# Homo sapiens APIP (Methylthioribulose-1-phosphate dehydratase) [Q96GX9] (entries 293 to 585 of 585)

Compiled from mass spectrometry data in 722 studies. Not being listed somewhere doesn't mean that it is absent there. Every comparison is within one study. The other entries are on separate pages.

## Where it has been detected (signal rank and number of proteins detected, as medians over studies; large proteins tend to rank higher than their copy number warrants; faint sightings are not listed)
Huh7 cells  #3400 of 7400 (8 studies, middle half 3100 to 3900)
NT2-D1 cells  #2800 of 4800 (1 study)
liver  #2800 of 5000 (10 studies, middle half 2500 to 3000)
MOLM-13 cells  #3500 of 7600 (2 studies, 3300 to 3600)
ES-2 cells  #2800 of 4800 (1 study)
HepAD38 cells  #2600 of 4400 (1 study)
low-grade serous ovarian carcinoma cell lines  #2900 of 5500 (1 study)
UM-UC-3 cells  #2900 of 5200 (1 study)
acute myeloid leukemia cells  #2600 of 4300 (1 study)
mature monocyte-derived dendritic cells  #2500 of 3800 (1 study)
VL-17A cells  #3100 of 6100 (1 study)
SEM cells  #3600 of 8100 (1 study)
pelvis  #3000 of 5400 (1 study)
HaCaT cells (Homo sapiens with Human alphaherpesvirus 1)  #3000 of 5800 (1 study)
testis  #3000 of 5700 (1 study)
CD34+ bone marrow cells  #2600 of 4100 (1 study)
pluripotent stem cells  #3000 of 5600 (1 study)
memory T cells  #3000 of 5500 (1 study)
HepG2 cells  #3400 of 7200 (15 studies, middle half 3100 to 3800)
skeletal muscle  #2800 of 4700 (3 studies, 980 to 3500)
lung adenocarcinoma cells  #3400 of 7100 (2 studies, 2900 to 3900)
SK-N-SH cells (Homo sapiens with Severe acute respiratory syndrome coronavirus 2)  #2800 of 4600 (1 study)
peripheral blood leukemia cells  #3000 of 5600 (3 studies, 3000 to 3200)
pancreatic stroma  #3000 of 5300 (1 study)
exocrine pancreas  #3100 of 5800 (2 studies, 2500 to 3700)
dermal fibroblasts  #3100 of 5900 (5 studies, 2100 to 3600)
A431 cells  #3600 of 7900 (3 studies, 2000 to 4300)
coronary artery smooth muscle cells  #2600 of 4000 (1 study)
heart  #2700 of 4200 (1 study)
SD-1 cells  #3100 of 5700 (1 study)
frontal cortex  #3000 of 5500 (2 studies, 2900 to 3200)
KGN cells  #2800 of 4600 (2 studies, 2600 to 3000)
right atrium  #3000 of 5200 (2 studies, 2600 to 3300)
white matter  #3400 of 6900 (1 study)
luminal progenitor cells  #3200 of 5800 (1 study)
occipital cortex  #2600 of 3800 (1 study)
A549-ACE2 cells (Homo sapiens with Severe acute respiratory syndrome coronavirus 2)  #3100 of 5700 (2 studies, 3100 to 3200)
astrocytes (Homo sapiens with Human immunodeficiency virus 1 with Severe acute respiratory syndrome coronavirus 2)  #3100 of 5600 (1 study)
skin-derived mast cells  #2600 of 4100 (1 study)
tumor  #3300 of 6200 (1 study)
SK-HEP-1 cells  #2500 of 3600 (1 study)
astrocytes (Homo sapiens with Severe acute respiratory syndrome coronavirus 2)  #3100 of 5600 (1 study)
U2OS cells  #3400 of 6700 (11 studies, middle half 2800 to 4000)
SK-MEL-2 cells  #3400 of 6600 (1 study)
IMR-90 cells  #3600 of 7500 (1 study)
HaCaT cells  #3200 of 5800 (5 studies, 1300 to 3300)
keratinocytes  #2700 of 4300 (1 study)
umbilical vein endothelial cells  #3400 of 6500 (1 study)
ARPE-19 cells  #3800 of 8300 (1 study)
blood outgrowth endothelial cells  #3800 of 8300 (1 study)
kidney tubular epithelial cells  #4000 of 9200 (1 study)
OCI-AML3 cells  #2800 of 4300 (3 studies, 2000 to 3600)
exocrine pancreas parenchyma  #3200 of 5900 (1 study)
hTERT RPE-1 cells  #3700 of 7800 (2 studies, 3700 to 3800)
EGI-1 cells  #3200 of 5800 (1 study)
SCaBER cells  #3100 of 5400 (1 study)
anterior lens capsule  #3100 of 5500 (1 study)
trophectoderm-like cells  #4000 of 8600 (1 study)
HFFF-TERT fibroblasts  #3500 of 6900 (2 studies, 2800 to 4300)
fibroblasts  #3700 of 7300 (3 studies, 2600 to 4600)
aortic valve  #2600 of 3800 (1 study)
cardiac organoids  #2700 of 3900 (1 study)
PL-21 cells  #3300 of 5700 (1 study)
AC16 cells  #3500 of 6500 (2 studies, 2900 to 4000)
embryoid bodies  #3000 of 4700 (1 study)
LM3 cells  #3100 of 5300 (1 study)
HFFF-TERT fibroblasts (Homo sapiens with Vaccinia virus)  #3600 of 6900 (2 studies, 2900 to 4400)
A549 cells (Homo sapiens with Simian adenovirus Y25 with Severe acute respiratory syndrome coronavirus 2)  #3500 of 6400 (1 study)
mammary xenograft tumor (Homo sapiens with Mus musculus)  #3900 of 8100 (1 study)
iPSC-derived neurons  #3700 of 7400 (4 studies, 2500 to 4200)
HPAF-II cells  #3100 of 4900 (1 study)
brainstem  #2800 of 4000 (1 study)
vertebra  #3300 of 5700 (1 study)
head and neck squamous cell carcinoma tumor  #4200 of 9200 (1 study)
astrocytes  #3300 of 5600 (1 study)
SET-2 cells  #3400 of 5900 (1 study)
SK-MEL-147 cells  #3900 of 8000 (1 study)
peripheral blood AML blasts  #3300 of 5500 (1 study)
SKM-1 cells  #3400 of 6000 (1 study)
prefrontal cortex  #4100 of 8500 (1 study)
CaOV3 cells  #3100 of 5000 (1 study)
A549-ACE2 cells  #3300 of 5700 (3 studies, 3100 to 3800)
OVCAR-8 cells  #3400 of 6000 (1 study)
glioblastoma cells  #4100 of 8700 (2 studies, 4000 to 4300)
colon goblet cells  #3600 of 6800 (1 study)
left ventricle  #3300 of 5600 (4 studies, 2900 to 3600)
OV81.2 cells  #3800 of 7200 (1 study)
U1 cells (Homo sapiens with Human immunodeficiency virus 1)  #3600 of 6400 (1 study)
iPSC-derived cardiomyocytes  #3500 of 6200 (3 studies, 1800 to 4900)
D283 Med cells  #4400 of 9600 (1 study)
colon organoids  #3900 of 7500 (1 study)
H4 cells  #3200 of 5100 (1 study)
U-937 cells  #3600 of 6400 (3 studies, 3600 to 4000)
NCI-H1568 cells  #3800 of 7200 (1 study)
liver metastasis  #3800 of 7000 (1 study)
EOL-1 cells  #3500 of 5900 (1 study)
HEL92.1.7 cells  #3500 of 5800 (1 study)
medulloblastoma tumor  #4200 of 8300 (1 study)
293T cells  #4000 of 7600 (1 study)
LNCaP cells  #3700 of 6600 (3 studies, 3300 to 3800)
pancreas  #3700 of 6400 (2 studies, 3400 to 3900)
293T cells (Homo sapiens with Severe acute respiratory syndrome coronavirus 2)  #4000 of 7600 (1 study)
OCI-AML2 cells  #3300 of 5200 (2 studies, 2900 to 3800)
induced hepatocytes  #3500 of 5900 (1 study)
DKFZ-BT66 cells  #3500 of 5700 (1 study)
cortical organoids  #3200 of 4800 (1 study)
OCI-Ly1 cells  #4100 of 7900 (1 study)
embryonic stem cells  #4400 of 9000 (3 studies, 1200 to 5400)
HPNE cells  #3300 of 4900 (1 study)
Huh7 cells (Homo sapiens with Severe acute respiratory syndrome coronavirus 2)  #3600 of 5900 (2 studies, 2600 to 4500)
liver spheroids  #3600 of 5900 (1 study)
osteosarcoma cells  #3900 of 7100 (1 study)
OVSAHO cells  #3300 of 5000 (1 study)
brain microvascular endothelial cells  #3800 of 6500 (2 studies, 3700 to 3900)
TT cells  #4200 of 8100 (1 study)
JHOC-5 cells  #3900 of 6900 (2 studies, 3400 to 4400)
bone marrow mesenchymal stem cells  #4000 of 7100 (1 study)
Hs 578T cells  #3500 of 5500 (1 study)
BT40 cells  #3200 of 4600 (1 study)
BE(2)-C cells  #4200 of 7400 (1 study)
KCNR cells  #4500 of 8700 (1 study)
mesenchymal stem cells  #4000 of 6900 (2 studies, 3700 to 4400)
SH-SY5Y cells  #4500 of 8400 (9 studies, middle half 3500 to 4800)
HFFF-TERT fibroblasts (Homo sapiens with human cytomegalovirus)  #3700 of 5800 (1 study)
MAST109 cells  #4600 of 8700 (1 study)
fibroblasts (Homo sapiens with Human betaherpesvirus 5)  #4100 of 6900 (1 study)
left atrium  #3600 of 5300 (1 study)
tumor pericytes  #3700 of 5600 (1 study)
A549-ACE2 cells (Homo sapiens with Severe acute respiratory syndrome-related coronavirus)  #3800 of 5700 (1 study)
EA.hy926 cells  #4400 of 7900 (2 studies, 4100 to 4700)
enteroids  #4000 of 6300 (1 study)
metastatic pancreatic ductal adenocarcinoma tumor  #4200 of 7000 (1 study)
A549 cells (Homo sapiens with Human adenovirus C serotype 5)  #3800 of 5600 (1 study)
LX-2 cells  #4300 of 7300 (2 studies, 4100 to 4500)
bronchial epithelial cells  #3700 of 5500 (1 study)
cultured cancer cells  #4600 of 8300 (1 study)
NCI-H2030 cells  #4000 of 6200 (1 study)
Mast97 cells  #4800 of 8700 (1 study)
pericytes  #4200 of 6500 (1 study)
pericytes (Homo sapiens with Severe acute respiratory syndrome coronavirus 2)  #4200 of 6500 (1 study)
skin tumor  #4200 of 6500 (1 study)
ML-2 cells  #4000 of 5800 (1 study)
giant cell tumor of bone cells  #4400 of 7000 (1 study)
foreskin fibroblasts  #4500 of 7200 (1 study)
pericytes (Homo sapiens with Human immunodeficiency virus 1 with Severe acute respiratory syndrome coronavirus 2)  #4300 of 6500 (1 study)
transplanted colon organoids  #4400 of 6700 (1 study)
KM12SM cells  #4400 of 6700 (1 study)
Huh7 cells (Homo sapiens with SARS coronavirus)  #4300 of 6500 (1 study)
jejunal enterocytes  #4200 of 6200 (1 study)
iPSC-derived neural cells  #4900 of 8300 (1 study)
COR-L24 cells  #5000 of 8500 (1 study)
iPSC-derived astrocytes (Homo sapiens with JC polyomavirus)  #4700 of 7600 (1 study)
valve interstitial cells  #4700 of 7600 (1 study)
liver sinusoidal endothelial cells  #4500 of 6800 (1 study)
RCC4 cells  #4400 of 6300 (1 study)
LNCaP AI cells  #4500 of 6700 (1 study)
skin organoid epidermis  #4700 of 7100 (1 study)
Huh7 cells (Homo sapiens with MERS coronavirus)  #4600 of 6900 (1 study)
Flp-In T-REx 293 cells  #5100 of 8300 (1 study)
neural stem cells  #5200 of 8400 (2 studies, 4400 to 5900)
SU.86.86 cells  #5000 of 7900 (1 study)
KM12C cells  #4700 of 6800 (1 study)
osteoblasts  #4800 of 7100 (1 study)
iPSC-derived dopaminergic neurons  #5400 of 8800 (1 study)
induced neurons  #5200 of 8100 (2 studies, 4400 to 6000)
KYSE-270 cells  #5800 of 8300 (1 study)

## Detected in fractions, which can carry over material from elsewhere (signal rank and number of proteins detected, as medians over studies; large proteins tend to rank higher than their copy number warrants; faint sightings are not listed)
SW480 cells, culture medium  #880 of 5100 (1 study)
K562 cells, NP-40-soluble fraction  #980 of 5400 (1 study)
fibroblasts, cytosol (Homo sapiens with Murine respirovirus)  #1000 of 5900 (1 study)
fibroblasts, cytosol  #1100 of 6100 (1 study)
LS1034 cells, culture medium  #1300 of 5700 (1 study)
HEK293F cells, cytoplasm  #1600 of 5700 (1 study)
IMR-90 cells, soluble fraction  #1900 of 7100 (1 study)

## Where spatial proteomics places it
cytosol  U2OS cells, NCI-H2009 cells, Flp-In 293 cells, HEK293 cells, SGBS adipocytes, SGBS preadipocytes, iNeurons, A549 cells

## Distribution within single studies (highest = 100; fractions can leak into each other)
haematopoietic and lymphoid cancer cell lines 100, thyroid cancer cells 77, pleura cancer cell lines 71, skin cancer cell lines 67, down to biliary tract cancer cell lines 36
HCC1143 cells 100, SUM149PT cells 80, MDA-MB-157 cells 65, T47D cells 64, down to BT-20 cells 38
MDA-MB-468 cells 100, HCC1599 cells 77, MDA-MB-231 cells 77, BT-549 cells 69, down to HCC2157 cells 54
HT-29 cells 100, RKO cells 79, induced pluripotent stem cells 56
OCI-AML5 cells 100, KG-1a cells 90, KG-1 cells 87, UT-7 cells 81, down to MM6 cells 14
COG-LL-317 cells 100, NALL-1 cells 93, RPMI-8402 cells 86, HPB-ALL cells 85, down to NALM-6 cells 40
TT cells 100, COR-L24 cells 60, SU.86.86 cells 51, KYSE-270 cells 34
Jurkat cells 100, SK-N-AS cells 66, HEK293T cells 47, CAL-33 cells 37
HEK293T cells 100, HCT116 cells 94, U2OS cells 75, RPE1 cells 52
PLC/PRF/5 cells 100, HLE cells 49, SNU-182 cells 45, HLF cells 41, down to HuH-1 cells 13
K562 cells 100, BLM cells 94, Jurkat cells 74, NCI-H1975 cells 68, down to NCI-H2030 cells 31
MIA PaCa-2 cells 100, SW1990 cells 73, PANC-1 cells 32, AsPC-1 cells 24, down to HPAC cells 9
PLC/PRF/5 cells 100, HLE cells 49, SNU-182 cells 45, HLF cells 41, down to PH5CM-LTb1 cells 11
SK-OV-3 cells 100, KURAMOCHI cells 82, ES-2 cells 70, CaOV3 cells 58, down to NIH:OVCAR-3 cells 33

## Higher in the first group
long-term zinc treatment vs untreated, in human 22Rv1 prostate cancer cells: 3.2-fold (n=3)
PeS-9 (4 µM, 48 h) vs DMSO vehicle, in human 22Rv1 prostate cancer cells: quantified only in PeS-9 48 h (n=3)
SARS-CoV-2 infection (24 h) vs mock, in human Calu-3 cells: 1.6-fold (n=3)
conversion into adipocyte-like cells vs non-converted fibroblasts, in normal human dermal fibroblasts cultured in vitro: 1.8-fold (n=6)
rosiglitazone vs solvent control, in adipocytes differentiated in culture from stromal vascular fraction cells of human subcutaneous adipose tissue: 3-fold (n=7)
cerebral amyloid angiopathy vs non-demented controls (Braak 0-3), in frontal cortex tissue homogenates from human donors: 1.8-fold (n=5)
Inflachromene (5 days) vs untreated, in proliferative early-passage human IMR90 lung fibroblasts: 1.5-fold (n=3)
FAM134A/B/C triple knockout vs wild type, in day-12 induced neurons derived from human H9 embryonic stem cells: 1.5-fold (n=3)
FAM134A/B/C and TEX264 quadruple knockout vs wild type, in day-12 induced neurons derived from human H9 embryonic stem cells: 1.4-fold (n=3)
FAM134A/B/C, TEX264 and CCPG1 quintuple knockout vs wild type, in day-12 induced neurons derived from human H9 embryonic stem cells: 1.8-fold (n=3)
ATP6V1E1 knockdown vs non-targeting control, in lysosomes isolated by Lyso-IP from human K562 CRISPRi cells (total lysosomal extract): 1.6-fold (n=3)
hepatocellular carcinoma tumor vs adjacent non-tumor tissue, in liver tissue from patients with hepatocellular carcinoma: 2-fold (n=124)
hepatocellular carcinoma tumor vs matched adjacent non-tumor tissue, in liver tissue of hepatocellular carcinoma patients: 1.8-fold (n=8)
tamoxifen-resistant (TAMR) vs parental, both serum-starved and unstimulated, in human MCF7 breast cancer cells: 1.5-fold (n=3)
PMA vs untreated, in human MO3.13 oligodendroglial cell line: 1.6-fold (n=3)
100 nM crenolanib vs DMSO control, in extracellular vesicles secreted by human MOLM-14 acute myeloid leukemia cells: 1.8-fold (n=3)
10 nM crenolanib plus 50 nM HPI-1 vs DMSO control, in extracellular vesicles secreted by human MOLM-14 acute myeloid leukemia cells: 1.9-fold (n=3)
RMC-7977 (168 h) vs DMSO, in human PANC-1 pancreatic cancer cells: 1.6-fold (n=3)
5 uM brequinar (7 days) vs DMSO, in human PaTu-8902 pancreatic cancer cells: 1.9-fold (n=3)
ZNF217 knockout vs wild type, in human RC-K8 lymphoma cell clones: 1.6-fold (n=4)
STAU1 knockdown vs control, in human RD embryonal rhabdomyosarcoma cells: 1.7-fold (n=3)
FLCN knockout vs FLCN wild-type, in human RPTEC/TERT1 renal proximal tubular epithelial cells: quantified only in FLCN knockout (n=3)
2 days after wounding vs 1 day after wounding, in full-thickness skin biopsies from leg wounds of healthy older adults: 1.5-fold (n=14)
7 days after wounding vs 1 day after wounding, in full-thickness skin biopsies from leg wounds of healthy older adults: 1.3-fold (n=14)
abrocitinib 4 weeks vs before treatment, lesional skin, in skin tape strips from adults with moderate-to-severe atopic dermatitis, abrocitinib arm: 1.7-fold (n=11)
early-onset Alzheimer's disease vs age-matched cognitively unimpaired younger controls, in post-mortem middle temporal lobe grey matter from human donors: 1.7-fold (n=11)
PMA-differentiated M0 macrophages vs undifferentiated THP-1 monocytes, in PMA-differentiated human THP-1 macrophages vs human THP-1 cells: 1.5-fold (n=3)
reconditioning with whole blood vs decellularized, in tissue-engineered human veins: 2.1-fold (n=15)

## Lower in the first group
ITM2B knockdown vs control, in migrasomes purified from human 786-O renal carcinoma cells: 1.7-fold (n=3)
TGS1 knockdown vs control shRNA, in human acute myeloid leukaemia cells: 1.6-fold (n=3)
EBV infection (4 days) vs uninfected, in primary B cells isolated from human peripheral blood and cultured: 1.5-fold (n=3)
EBV infection (7 days) vs uninfected, in primary B cells isolated from human peripheral blood and cultured: 1.3-fold (n=3)
cortical organoids (IDMA medium) vs undifferentiated iPSCs, in 10-week cortical organoids differentiated from human induced pluripotent stem cells vs human induced pluripotent stem cells (UCLiOO017-A-1 line): 2.6-fold (n=3)
STM METTL3 inhibitor vs DMSO, in cultured human cells: 1.4-fold (n=4)
embryoid bodies vs iPSCs, in embryoid bodies differentiated from human hi12 iPSCs vs human hi12 induced pluripotent stem cells: 1.3-fold (n=3)
Ngn2-induced neurons (18 days) vs hiPSCs, in human hiPSC-derived Ngn2-induced neurons vs human hiPSCs: 4.1-fold (n=2)
day 6 vs day 0 of neuronal differentiation, in H9 human embryonic stem cells differentiating into induced neurons by NGN2 induction: 1.4-fold (n=2)
day 8 vs day 0 of neuronal differentiation, in H9 human embryonic stem cells differentiating into induced neurons by NGN2 induction: 1.5-fold (n=2)
day 10 vs day 0 of neuronal differentiation, in H9 human embryonic stem cells differentiating into induced neurons by NGN2 induction: 1.6-fold (n=2)
day 12 vs day 0 of neuronal differentiation, in H9 human embryonic stem cells differentiating into induced neurons by NGN2 induction: 1.6-fold (n=2)
9 days of differentiation vs undifferentiated iPSCs, in human iPSC-derived NGN2-induced glial-free excitatory neurons (igNeurons) differentiated from iPSCs: 1.8-fold (n=3)
day 40 neurons vs undifferentiated iPSCs, in human iPSC-derived NGN2-induced glial-free excitatory neurons (igNeurons) differentiated from iPSCs: 2.5-fold (n=3)
day 7 of neuronal induction vs undifferentiated iPSCs, in human iPSC-derived cells carrying doxycycline-inducible NGN2, cultured feeder-free: 1.8-fold (n=3)
day 14 of neuronal induction vs undifferentiated iPSCs, in human iPSC-derived cells carrying doxycycline-inducible NGN2, cultured feeder-free: 2.3-fold (n=3)
day 60 vs day 5 of maturation, cTnC D65A mutant, in human iPSC-derived cardiomyocytes: 2.9-fold (n=3)
passage 0 vs day 17 of differentiation, in human induced pluripotent stem cells differentiated into keratinocytes in culture: 2.1-fold (n=5)
day 7 of neuronal differentiation vs undifferentiated iPSCs, in human KOLF2.1J iPSCs differentiated into neurons in culture: 1.8-fold (n=5)
day 10 of neuronal differentiation vs undifferentiated iPSCs, in human KOLF2.1J iPSCs differentiated into neurons in culture: 1.9-fold (n=5)
day 14 of neuronal differentiation vs undifferentiated iPSCs, in human KOLF2.1J iPSCs differentiated into neurons in culture: 2-fold (n=5)
day 21 of neuronal differentiation vs undifferentiated iPSCs, in human KOLF2.1J iPSCs differentiated into neurons in culture: 1.7-fold (n=5)
day 5 vs day 0 of doxycycline-induced NGN3 differentiation, in human NGN3-inducible iPSC-derived neurons (NGN3m line) differentiated in culture: 2.9-fold (n=3)
day 5 vs day 3 of doxycycline-induced NGN3 differentiation, in human NGN3-inducible iPSC-derived neurons (NGN3m line) differentiated in culture: 2.8-fold (n=3)
day 7 of differentiation vs day 0 iPSCs, in human Ff-I01 iPSCs differentiated into hepatocyte-like cells in 2D culture: 1.4-fold (n=3)
day 9 of differentiation vs day 0 iPSCs, in human Ff-I01 iPSCs differentiated into hepatocyte-like cells in 2D culture: 1.6-fold (n=3)
day 11 of differentiation vs day 0 iPSCs, in human Ff-I01 iPSCs differentiated into hepatocyte-like cells in 2D culture: 2.2-fold (n=3)
day 13 of differentiation vs day 0 iPSCs, in human Ff-I01 iPSCs differentiated into hepatocyte-like cells in 2D culture: 2.7-fold (n=3)
day 17 of differentiation vs day 0 iPSCs, in human Ff-I01 iPSCs differentiated into hepatocyte-like cells in 2D culture: 3.6-fold (n=2)
day 15 of differentiation vs day 0, wild type, in human LUHMES cells differentiated towards neurons in culture: 1.8-fold (n=3)
formalin-fixed paraffin-embedded vs fresh frozen preservation, in WHO grade I meningioma tumour tissue from patients: 3-fold (n=8)
TA shRNA knockdown vs wild type (10 days), in human MKL-1 Merkel cell carcinoma cells: 1.8-fold (n=3)
M1 polarization (LPS + IFN-gamma) vs M2 polarization (IL-4 + IL-13), in in vitro polarized macrophages derived from blood monocytes of healthy donors: 1.6-fold (n=3)
day 18 vs day 0 of neuronal induction, 2D culture, in human ReNcell neural stem cells differentiated into neurons: 1.7-fold (n=2)
day 8 vs day 0 of neuronal induction, 3D culture, in human ReNcell neural stem cells differentiated into neurons: 1.7-fold (n=2)
day 18 vs day 0 of neuronal induction, 3D culture, in human ReNcell neural stem cells differentiated into neurons: 2.9-fold (n=2)
10 µM TBBPA vs DMSO (8 days), in in vitro differentiated human SGBS adipocytes: 1.6-fold (n=4)
FT671 vs DMSO, undifferentiated, in human SH-SY5Y neuroblastoma cells: 1.9-fold (n=3)
retinoic acid in 10% FBS for 6 days vs undifferentiated, in human SH-SY5Y neuroblastoma cells: 1.8-fold (n=3)
differentiation for 10 days vs undifferentiated, wild type, in human SH-SY5Y neuroblastoma cells: 1.5-fold (n=3)

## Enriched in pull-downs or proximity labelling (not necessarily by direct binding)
GFP-NRBP1 pull-down vs wild-type cells (no GFP), untreated, in anti-GFP pull-downs from human HEK293 cells: 2.5-fold (n=5, technical repeats)
TTP zinc-finger mutant-APEX2 pull-down vs GFP-APEX2 control, in streptavidin pull-downs of APEX2-labelled proteins from doxycycline-induced human HEK293T cells expressing APEX2 fusion constructs: 2.4-fold (n=3)
GFP-WDR34-Q158* pull-down vs GFP alone, in anti-GFP pull-downs from human hTERT-RPE1 WDR34-knockout cells stably expressing GFP-tagged proteins: 2.1-fold (n=2)

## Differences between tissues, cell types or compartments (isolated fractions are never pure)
late vs early endosomes, infected without amphotericin B, in Homo sapiens A549 cells: 3-fold higher (n=3)
primary adipocytes vs stromal vascular fraction, in Homo sapiens: 1.8-fold higher (n=7)
nucleus vs cytosol, resting cells, in Homo sapiens CD4+ T cells: 4.3-fold lower (n=3)
membrane/organelle fraction vs cytosol, resting cells, in Homo sapiens CD4+ T cells: 2.7-fold lower (n=3)
isolated cerebral vessels vs bulk cortical tissue, in cortical brain tissue of healthy adult humans: 8.7-fold lower (n=4)
embryonic stem cells vs foreskin fibroblasts, in Homo sapiens: quantified only in hESCs (n=3)
immortalized HCMEC/D3 cells vs primary HBMVEC, in Homo sapiens: 1.5-fold lower (n=3)
nuclear fraction vs cytoplasmic fraction, in Homo sapiens HEK293F cells: quantified only in cytoplasm input (n=4)
HepG2 cells vs PH5CH hepatocytes, in Homo sapiens: 1.6-fold higher (n=3)
HLE cells vs PH5CH hepatocytes, in Homo sapiens: 2.9-fold higher (n=3)
HT-29 cells vs iPSCs, in Homo sapiens: 1.8-fold higher (n=3)
hiPS cells vs HEK293 cells, both carrying inducible KRAB-dCas9, in Homo sapiens: 2.6-fold lower (n=3)
KURAMOCHI vs OVSAHO cells, in Homo sapiens: 1.6-fold higher (n=6)
KURAMOCHI vs NIHOVCAR3 cells, in Homo sapiens: 2.5-fold higher (n=6)
RKO cells vs iPSCs, in Homo sapiens: 1.4-fold higher (n=3)
type II vs type I fibers, before training, in Homo sapiens skeletal muscle: 2-fold higher (n=12)
type II vs type I fibers, before training, in Homo sapiens skeletal muscle: 1.9-fold higher (n=12)

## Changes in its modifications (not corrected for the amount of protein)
K90 acetylation (Q96GX9): MS-275 (3 µM, 24 h) vs untreated, in human HAP1 cells: 1.3-fold higher (n=3)
K90 acetylation (Q96GX9): KANSL2 knockout vs wild type, in human JJN3 multiple myeloma cells: 1.4-fold higher (n=4)
S84 phosphorylation (Q96GX9): 8 days vs 0 min of differentiation, in human pluripotent stem cells differentiating into cerebral organoids: 1.4-fold lower (n=4)
S87 phosphorylation (Q96GX9): cisplatin for 24 h vs untreated, V5-CT45 cells, in human OVCAR5 ovarian cancer cells: 1.8-fold lower (n=4)
S87 phosphorylation (Q96GX9): vvDD-IL2 vaccinia virus infection vs mock, in human PANC-1 pancreatic carcinoma cells: 1.4-fold lower (n=4)
S87 phosphorylation (Q96GX9): USP7 inhibitor (4 h) vs untreated, in human retinal pigment epithelial cells: 1.3-fold lower (n=2)
S87 phosphorylation (Q96GX9): okadaic acid vs untreated, in human retinal pigment epithelial cells: 1.5-fold lower (n=3)
S87 phosphorylation (Q96GX9): DYRK1B-SFB overexpression (doxycycline, 36 h) vs DYRK1B control line, in human RPE1 epithelial cells: 1.9-fold lower (n=2)
S87 phosphorylation (Q96GX9): DYRK1A(WT)-SFB overexpression vs parental, in human RPE-1 retinal pigment epithelial cells: 2.6-fold lower (n=4)
S87 phosphorylation (Q96GX9): kinase-dead DYRK1A(K188R)-SFB vs wild-type DYRK1A-SFB overexpression, in human RPE-1 retinal pigment epithelial cells: 3.2-fold higher (n=4)
S87 phosphorylation (Q96GX9): SCF (30 min) vs untreated, in human skin-derived mast cells cultured from skin: 1.7-fold lower (n=3)
S87 phosphorylation (Q96GX9): SCF (30 min) vs untreated, in human skin-derived mast cells cultured from foreskin tissue: 1.7-fold lower (n=3)
S87 phosphorylation (Q96GX9): 4 days vs 0 min of differentiation, in human pluripotent stem cells differentiating into cerebral organoids: 1.4-fold lower (n=4)
S87 phosphorylation (Q96GX9): 8 days vs 0 min of differentiation, in human pluripotent stem cells differentiating into cerebral organoids: 1.4-fold lower (n=4)
S87 phosphorylation (Q96GX9): MRTX1257 (24 h) vs DMSO, in human SW837 colorectal cancer cells: 1.3-fold lower (n=4)
S89 phosphorylation (Q96GX9): USP7 inhibitor (4 h) vs untreated, in human retinal pigment epithelial cells: 1.4-fold lower (n=2)
S89 phosphorylation (Q96GX9): okadaic acid vs untreated, in human retinal pigment epithelial cells: 1.5-fold lower (n=3)